# Sv2a (Synaptic vesicle glycoprotein 2A) in Mus musculus

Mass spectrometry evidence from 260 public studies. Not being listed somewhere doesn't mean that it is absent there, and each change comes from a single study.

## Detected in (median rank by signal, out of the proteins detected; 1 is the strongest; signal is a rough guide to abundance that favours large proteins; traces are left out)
quadriceps muscle	no. 100 of 4000 (1 study)
medial prefrontal cortex	no. 83 of 2400 (1 study)
hypothalamus	no. 200 of 3900 (9 studies, middle half 190 to 270)
thalamus	no. 230 of 5200 (2 studies, 200 to 260)
cultured hippocampal neurons	no. 250 of 4400 (1 study)
hippocampus	no. 250 of 4100 (48 studies, middle half 190 to 340)
cerebellum	no. 230 of 3400 (13 studies, middle half 220 to 350)
cerebral cortex	no. 270 of 4400 (16 studies, middle half 220 to 420)
midbrain	no. 300 of 5100 (1 study)
prefrontal cortex	no. 320 of 5600 (4 studies, 240 to 430)
striatum	no. 300 of 4700 (11 studies, middle half 270 to 380)
mixed forebrain culture	no. 260 of 3300 (1 study)
olfactory bulb	no. 280 of 3600 (3 studies, 61 to 360)
retina	no. 260 of 3100 (15 studies, middle half 190 to 320)
brain	no. 320 of 4400 (47 studies, middle half 230 to 420)
hippocampal CA pyramidal cell layer	no. 300 of 3800 (1 study)
brainstem	no. 350 of 5000 (2 studies, 280 to 410)
neural retina	no. 400 of 6200 (2 studies, 240 to 570)
corpus callosum	no. 380 of 5100 (2 studies, 280 to 470)
frontal cortex	no. 360 of 4200 (3 studies, 340 to 570)
ventral tegmental area	no. 330 of 3200 (1 study)
dentate gyrus granule cell layer	no. 360 of 3700 (1 study)
spinal cord	no. 340 of 3300 (6 studies, 300 to 610)
cortex	no. 300 of 2500 (5 studies, 150 to 600)
medial forebrain bundle	no. 240 of 1500 (1 study)
primary neurons	no. 450 of 5000 (2 studies, 370 to 530)
nucleus accumbens	no. 280 of 1700 (4 studies, 180 to 400)
Purkinje cells	no. 360 of 2600 (1 study)
ventral mesencephalon	no. 270 of 1500 (1 study)
hippocampal neurons	no. 600 of 7300 (2 studies, 420 to 780)
cortico-hippocampal neurons	no. 460 of 3800 (1 study)
dentate gyrus	no. 470 of 3800 (2 studies, 450 to 500)
motor cortex	no. 350 of 2100 (1 study)
caudate putamen	no. 300 of 1500 (1 study)
forebrain	no. 590 of 4700 (2 studies, 260 to 920)
suprachiasmatic nucleus	no. 420 of 1500 (1 study)
cortical neurons	no. 880 of 4900 (9 studies, middle half 630 to 1100)
pancreatic islets	no. 1200 of 5900 (5 studies, 800 to 2800)
circle of Willis	no. 1000 of 4000 (1 study)
hippocampal slice culture	no. 710 of 1800 (1 study)
cone photoreceptors	no. 580 of 1100 (1 study)
MIN6 cells	no. 1400 of 5600 (2 studies, 1000 to 1700)
cortical cultures (Mus musculus with Human alphaherpesvirus 1)	no. 1300 of 4100 (1 study)
cerebrospinal fluid	no. 780 of 1500 (2 studies, 290 to 1300)
MutuDC cells	no. 1700 of 6400 (1 study)
forebrain excitatory neurons	no. 1400 of 4700 (1 study)
cerebral microvessels	no. 1100 of 2300 (1 study)
astrocytes	no. 1900 of 6200 (1 study)
cortical cultures	no. 1700 of 4200 (1 study)
cortical neurons (Mus musculus with West Nile virus)	no. 1900 of 4800 (1 study)
hippocampal graft (Homo sapiens with Mus musculus)	no. 2400 of 7600 (1 study)
inhibitory forebrain neurons	no. 1700 of 3800 (1 study)
embryonic cerebral cortex	no. 3000 of 6200 (2 studies, 2500 to 3600)
brain endothelial cells	no. 2900 of 5500 (3 studies, 1900 to 3400)
microglia	no. 3600 of 6300 (5 studies, 2800 to 5600)
embryo head	no. 4100 of 7400 (1 study)
Neuro-2a cells	no. 4400 of 7200 (2 studies, 4300 to 4400)
kidney tubules	no. 4500 of 6600 (1 study)
spinal cord macrophages	no. 5300 of 8400 (1 study)

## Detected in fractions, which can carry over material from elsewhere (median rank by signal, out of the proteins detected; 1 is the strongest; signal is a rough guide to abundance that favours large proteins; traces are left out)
brain, extracellular vesicles	no. 21 of 2100 (3 studies, 15 to 62)
striatum synaptosomes, synaptosomes	no. 50 of 2500 (1 study)
brain, membranes	no. 72 of 3900 (3 studies, 43 to 350)
retina, membranes	no. 74 of 2600 (2 studies, 62 to 86)
inferior colliculus, synaptosome-enriched P2 fraction	no. 100 of 4700 (1 study)
hippocampus, P2 membrane fraction	no. 98 of 2900 (1 study)
cerebral cortex, synaptosomes	no. 160 of 6400 (2 studies, 130 to 200)
hippocampus, cytosol	no. 190 of 7800 (1 study)
cerebellum, synaptic membranes	no. 120 of 3000 (1 study)
hippocampus, synaptosomes	no. 160 of 4800 (5 studies, 120 to 200)
cerebral cortex, cytosol	no. 220 of 8200 (1 study)
hippocampus, synaptic membranes	no. 140 of 2900 (1 study)
brain, synaptic vesicles	no. 150 of 3100 (1 study)
forebrain, integral membranes	no. 130 of 1900 (1 study)
cortical neuron neurites, neurites	no. 200 of 4500 (1 study)
striatum, synaptic membranes	no. 160 of 2700 (2 studies)
synaptosomes	no. 150 of 2300 (2 studies, 130 to 170)
striatum, synaptosomes	no. 220 of 4300 (2 studies, 68 to 370)
prefrontal cortex, synaptic membranes	no. 200 of 3100 (1 study)
brain, synaptoneurosomes	no. 240 of 4300 (1 study)
striatum, crude synaptosomes	no. 110 of 830 (1 study)
hippocampus, autophagic vesicles	no. 160 of 1800 (1 study)
spinal cord, insoluble fraction	no. 240 of 3800 (1 study)
cerebral cortex, synaptic membranes	no. 130 of 1100 (1 study)
cerebral cortex, synaptoneurosomes	no. 320 of 5500 (2 studies, 220 to 420)
hippocampus, plaque penumbra 1	no. 82 of 360 (1 study)
striatum, synaptic mitochondria	no. 140 of 1000 (1 study)
frontal cortex, synaptosomes	no. 240 of 2800 (1 study)
brain, synaptosomes	no. 210 of 1800 (1 study)
cerebellar neurons, axons	no. 200 of 1100 (1 study)
cortical neuron soma, soma	no. 460 of 5800 (1 study)
hippocampus, FACS-sorted mossy fiber synaptosomes	no. 350 of 2400 (1 study)
striatum, extracellular vesicles	no. 200 of 790 (1 study)
cortical neurons, axons	no. 290 of 1100 (1 study)
brain, mitochondria	no. 440 of 2400 (3 studies, 240 to 500)
cortical neurons, membranes	no. 470 of 1900 (1 study)
brain, myelin	no. 450 of 1600 (1 study)
brain and spinal cord, myelin	no. 780 of 4400 (1 study)

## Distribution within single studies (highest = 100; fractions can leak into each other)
brain 100, kidney 9, liver 6
brain 100, liver 8, kidney 7
brain 100, large intestine 1, stomach 1
dorsal spinal cord 100, dorsal root ganglion 2

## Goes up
4 weeks vs 1 week of age, in brain of C57BL/6J mice: 2.9-fold (n=9)
APP NL-G-F knock-in vs wild type, 12 months old, in CD11b-positive microglia isolated from cerebrum of mice: 1.6-fold (n=3)
P0 vs E17, in neocortex lysate of CD-1 mice: 2.1-fold (n=3)
E17 vs E15.5, in polysome fraction from neocortex of CD-1 mice: 2-fold (n=3)

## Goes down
Mfn2 knockout vs control, at 8 weeks, in YFP-high sorted Purkinje neurons of mice: 1.7-fold (n=3)

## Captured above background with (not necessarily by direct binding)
astrocyte TurboID endfoot pull-down vs tdTomato control pull-down, both PBS-injected, in streptavidin pull-downs of biotinylated proteins from isolated cortical blood vessels of adult mice with astrocyte-specific AAV expression: 3-fold (n=3)
astrocyte TurboID endfoot pull-down vs tdTomato control pull-down, both LPS-injected, in streptavidin pull-downs of biotinylated proteins from isolated cortical blood vessels of adult mice with astrocyte-specific AAV expression: 4.9-fold (n=3)
UV cross-linked vs non-cross-linked, wild type, in RNA-bound peptides from brain cells of 12-week-old wild-type and R6/2 Huntington's disease model mice: 3-fold (n=5)
Aldh1l1-TurboID astrocyte pull-down vs no-TurboID control pull-down, in streptavidin pull-downs from cortex of adult mice: 2.2-fold (n=5)
anti-α5 IP vs anti-Gria2/3 control IP, in immunoprecipitates from mouse hippocampus extract: 3-fold (n=4)
APEX2 labeling vs APEX2-negative control, in streptavidin pull-downs from medial forebrain bundle of adult mice with APEX2 expressed in dopaminergic neurons: 2.3-fold (n=4)
anti-DDX41 pull-down from wild-type vs IgG control pull-down, in anti-DDX41 or IgG immunoprecipitates from mouse retina: 2.1-fold (n=4)
APEX2 labeling vs APEX2-negative control, in streptavidin pull-downs from striatum of adult mice with APEX2 expressed in dopaminergic neurons: 19-fold (n=4)

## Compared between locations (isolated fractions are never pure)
brain capillary fraction vs whole brain lysate, in Mus musculus: 9.4-fold lower (n=4)
isolated brain endothelial cells vs full brain tissue, in Mus musculus: 31-fold lower (n=4)
dorsal spinal cord vs dorsal root ganglia, in Mus musculus: 42-fold higher (n=6)
kidney vs brain, in Mus musculus: 11-fold lower (n=2)
kidney vs brain, in Mus musculus: 15-fold lower (n=2)
liver vs brain, in Mus musculus: 16-fold lower (n=2)
liver vs brain, in Mus musculus: 12-fold lower (n=2)

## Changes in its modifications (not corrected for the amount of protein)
S45 phosphorylation (Q9JIS5): high KCl (56 mM, 5 min) vs low KCl (5.6 mM, 5 min), in cultured hippocampal neurons from mouse embryos (DIV21): 1.3-fold higher (n=4)